**cahz, Carbonic anhydrase, Danio rerio**

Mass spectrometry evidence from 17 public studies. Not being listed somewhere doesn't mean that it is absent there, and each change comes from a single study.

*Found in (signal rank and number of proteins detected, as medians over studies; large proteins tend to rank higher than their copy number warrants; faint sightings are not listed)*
* heart  #37 of 1200 (1 study)
* atrium  #81 of 5300 (1 study)
* eye  #72 of 1700 (2 studies, 55 to 90)
* liver  #170 of 3000 (2 studies, 90 to 250)
* ventricle  #250 of 5000 (1 study)
* brain  #100 of 800 (1 study)
* heart ventricle  #100 of 440 (1 study)
* testis  #180 of 1100 (1 study)
* heart atrium  #170 of 830 (1 study)
* tectum and habenula  #170 of 720 (1 study)
* medulla oblongata  #160 of 580 (1 study)
* telencephalon  #230 of 700 (1 study)
* sperm  #870 of 4700 (1 study)
* embryo  #1300 of 7700 (1 study)
* larva  #980 of 3500 (2 studies, 330 to 1600)
* gastrointestinal tract  #1100 of 1700 (1 study)
* larval trunk  #3100 of 5700 (1 study)

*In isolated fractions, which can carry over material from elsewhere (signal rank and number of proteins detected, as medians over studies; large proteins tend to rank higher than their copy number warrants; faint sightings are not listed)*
* retina photoreceptors, outer segments  #80 of 1000 (1 study)
* brain, myelin  #97 of 480 (1 study)

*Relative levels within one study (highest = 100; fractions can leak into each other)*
* fractions of heart ventricle: whole 100